Title: Diabetic kidney disease versus non-diseased human kidney in formalin-fixed explant tissue

Kidney tissue removed from patients with diabetic kidney disease was compared with kidney tissue from donors without kidney disease. Both had been preserved by formalin fixation and paraffin embedding, and proteins were recovered and quantified by label-free mass spectrometry. Diabetic kidney disease is a leading cause of end-stage renal failure and is marked by tubular injury, scarring of the interstitium and inflammation.

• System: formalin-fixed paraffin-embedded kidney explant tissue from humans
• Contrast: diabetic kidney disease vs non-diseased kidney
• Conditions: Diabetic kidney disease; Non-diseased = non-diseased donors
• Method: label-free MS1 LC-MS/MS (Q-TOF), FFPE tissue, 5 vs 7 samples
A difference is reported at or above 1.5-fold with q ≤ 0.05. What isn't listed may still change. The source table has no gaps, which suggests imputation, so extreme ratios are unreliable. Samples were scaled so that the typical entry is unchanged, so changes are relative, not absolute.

Of 836 proteins compared, 99 were higher and 131 lower in “Diabetic kidney disease” than in “Non-diseased”.

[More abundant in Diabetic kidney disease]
gene,accession,factor
MMP7,P09237,15×
PIGR,P01833,5.4×
LTF,P02788,5.2×
LGALS3BP,Q08380,5.1×
JCHAIN,P01591,4.1×
CTSG,P08311,3.8×
MYO1C,O00159,3.6×
IGHA1,P01876,3.1×
S100A8,P05109,3.1×
VTN,P04004,2.5×
ANXA1,P04083,2.4×
UMOD,P07911,2.4×
HSPB6,O14558,2.4×
SAMHD1,Q9Y3Z3,2.4×
FBN1,P35555,2.3×
APCS,P02743,2.3×
VIM,P08670,2.3×
DCN,P07585,2.3×
MFGE8,Q08431,2.3×
S100A9,P06702,2.3×
CORO1A,P31146,2.3×
EHD2,Q9NZN4,2.3×
ARPC1B,O15143,2.2×
C9,P02748,2.2×
COL6A2,P12110,2.1×
APOE,P02649,2.1×
TPSAB1,Q15661,2.1×
DES,P17661,2×
PRPH,P41219,2×
RPL8,P62917,2×
PDCD6,O75340,2×
COL6A3,P12111,2×
F13A1,P00488,2×
RPL13A,P40429,2×
DYNC1H1,Q14204,1.9×
H4C1,P62805,1.9×
TAGLN2,P37802,1.9×
ARL6IP5,O75915,1.9×
GGT5,P36269,1.9×
PPP2R1A,P30153,1.8×
MYH6,P13533,1.8×
IQGAP1,P46940,1.8×
HLA-A,P04439,1.8×
H2AC1,Q96QV6,1.8×
RALY,Q9UKM9,1.8×
CLU,P10909,1.8×
RPL7,P18124,1.8×
RPL13,P26373,1.8×
ARHGDIB,P52566,1.8×
DDOST,P39656,1.7×
RPSA,P08865,1.7×
RPLP0,P05388,1.7×
AP2B1,P63010,1.7×
NAGK,Q9UJ70,1.7×
EMILIN1,Q9Y6C2,1.7×
AOC3,Q16853,1.7×
ARPC4,P59998,1.7×
CTNNA1,P35221,1.7×
RPS15A,P62244,1.7×
RPL10A,P62906,1.7×
H3-4,Q16695,1.7×
RPS13,P62277,1.7×
RPS8,P62241,1.7×
RPL3,P39023,1.7×
RPL5,P46777,1.7×
CCT4,P50991,1.7×
SRSF3,P84103,1.7×
ADH1B,P00325,1.7×
RPS3,P23396,1.6×
SNRPB,P14678,1.6×
TPM2,P07951,1.6×
ACTR1A,P61163,1.6×
H2BC3,P33778,1.6×
RPS9,P46781,1.6×
SLC12A1,Q13621,1.6×
RPS6,P62753,1.6×
CCT5,P48643,1.6×
RPL6,Q02878,1.6×
H2BC1,Q96A08,1.6×
S100A11,P31949,1.6×
SRSF2,Q01130,1.6×
RPL35,P42766,1.6×
HNRNPM,P52272,1.6×
RBMX,P38159,1.6×
ITGA6,P23229,1.6×
DDX39A,O00148,1.6×
ANXA6,P08133,1.6×
RPS26P11,Q5JNZ5,1.6×
CRMP1,Q14194,1.5×
RPL19,P84098,1.5×
HP1BP3,Q5SSJ5,1.5×
ARF4,P18085,1.5×
RPL17,P18621,1.5×
ARPC5,O15511,1.5×
HNRNPH3,P31942,1.5×
RPS5,P46782,1.5×
TRIM28,Q13263,1.5×
PDLIM5,Q96HC4,1.5×
RPL4,P36578,1.5×

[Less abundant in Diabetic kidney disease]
gene_name,accession,factor
HNRNPAB,Q99729,3.6×
CALB1,P05937,3.2×
SDHC,Q99643,2.8×
GPT,P24298,2.6×
FABP1,P07148,2.5×
ATP12A,P54707,2.3×
MPC2,O95563,2.3×
BHMT,Q93088,2.3×
DBT,P11182,2.2×
SUCLG1,P53597,2.2×
UQCRH,P07919,2.2×
MCCC1,Q96RQ3,2.2×
GSTM3,P21266,2.1×
IDH2,P48735,2.1×
ACADM,P11310,2.1×
CYCS,P99999,2.1×
LDHD,Q86WU2,2×
GLYAT,Q6IB77,2×
AGMAT,Q9BSE5,2×
HADH,Q16836,2×
C11orf54,Q9H0W9,2×
FAHD1,Q6P587,2×
NDUFA5,Q16718,2×
CDC14A,Q9UNH5,2×
ECHDC3,Q96DC8,2×
VDAC2,P45880,1.9×
ACAA2,P42765,1.9×
DMGDH,Q9UI17,1.9×
ALDH6A1,Q02252,1.9×
DLAT,P10515,1.9×
CA2,P00918,1.9×
NHERF1,O14745,1.9×
PDZK1,Q5T2W1,1.9×
HSPD1,P10809,1.9×
ATP1A1,P05023,1.9×
ACY1,Q03154,1.9×
BHMT2,Q9H2M3,1.9×
ECHS1,P30084,1.9×
DHRS4,Q9BTZ2,1.9×
SOD1,P00441,1.8×
HSPE1,P61604,1.8×
ACOT13,Q9NPJ3,1.8×
COX4I1,P13073,1.8×
HPD,P32754,1.8×
RIDA,P52758,1.8×
FECH,P22830,1.8×
GLUD1,P00367,1.8×
TUFM,P49411,1.8×
FH,P07954,1.8×
SLC25A5,P05141,1.8×
ATP5F1D,P30049,1.8×
ALDH4A1,P30038,1.8×
NNT,Q13423,1.8×
ALDOB,P05062,1.7×
SUCLG2,Q96I99,1.7×
ATP1B1,P05026,1.7×
TXN,P10599,1.7×
ANPEP,P15144,1.7×
NDUFA4,O00483,1.7×
PPA2,Q9H2U2,1.7×
GATM,P50440,1.7×
NDUFAB1,O14561,1.7×
CLIC4,Q9Y696,1.7×
PRODH2,Q9UF12,1.7×
MGST3,O14880,1.7×
DDC,P20711,1.7×
SUCLA2,Q9P2R7,1.7×
FBP1,P09467,1.7×
TINAG,Q9UJW2,1.7×
SFXN1,Q9H9B4,1.7×
HINT2,Q9BX68,1.7×
COX5B,P10606,1.7×
HIBCH,Q6NVY1,1.7×
COX5A,P20674,1.7×
DDTL,A6NHG4,1.7×
CC2D1B,Q5T0F9,1.7×
GATD3,P0DPI2,1.7×
CYC1,P08574,1.7×
HSDL2,Q6YN16,1.6×
CDH16,O75309,1.6×
PEBP1,P30086,1.6×
GLRX,P35754,1.6×
CISD1,Q9NZ45,1.6×
ACAT1,P24752,1.6×
PCCB,P05166,1.6×
GLS,O94925,1.6×
ACO2,Q99798,1.6×
ACSM2A,Q08AH3,1.6×
NDUFV1,P49821,1.6×
HAGH,Q16775,1.6×
DLD,P09622,1.6×
FABP3,P05413,1.6×
ALDH1L2,Q3SY69,1.6×
ACADSB,P45954,1.6×
FN3K,Q9H479,1.6×
AK2,P54819,1.6×
MME,P08473,1.6×
ETFA,P13804,1.6×
VDAC1,P21796,1.6×
GSTO1,P78417,1.6×
ATP5F1B,P06576,1.6×
SLC25A4,P12235,1.6×
MDH2,P40926,1.6×
SLC4A4,Q9Y6R1,1.6×
ATP5MF,P56134,1.6×
HMGCL,P35914,1.6×
PCCA,P05165,1.6×
NQO2,P16083,1.6×
GSTA2,P09210,1.6×
ECH1,Q13011,1.6×
NIT1,Q86X76,1.6×
CYB5A,P00167,1.6×
HSP90AA5P,Q58FG0,1.6×
ATP5PD,O75947,1.6×
LDHB,P07195,1.6×
NDUFA12,Q9UI09,1.6×
SHMT2,P34897,1.6×
AK4,P27144,1.6×
SDHB,P21912,1.6×
AKR1A1,P14550,1.6×
DCXR,Q7Z4W1,1.5×
UGT1A9,O60656,1.5×
PRDX3,P30048,1.5×
MAOB,P27338,1.5×
PTGR1,Q14914,1.5×
ECI1,P42126,1.5×
CAT,P04040,1.5×
AIFM1,O95831,1.5×
ACSM2B,Q68CK6,1.5×
HADHA,P40939,1.5×
MSRA,Q9UJ68,1.5×

Proteins that rise include matrilysin (MMP7), a marker of tubular injury and fibrosis, along with extracellular matrix components (fibrillin-1, decorin, collagen VI) and the intermediate filament protein vimentin, neutrophil and mast cell proteins (S100A8/A9, cathepsin G, lactotransferrin, tryptase) and IgA with its J chain and the polymeric immunoglobulin receptor. Many mitochondrial enzymes of oxidative phosphorylation, fatty acid oxidation and branched-chain amino acid breakdown fall, as does calbindin, a distal tubule marker. Much of this pattern may reflect loss of tubular epithelium and gain of scar tissue and immune cells in diseased kidneys, not changes within individual cells.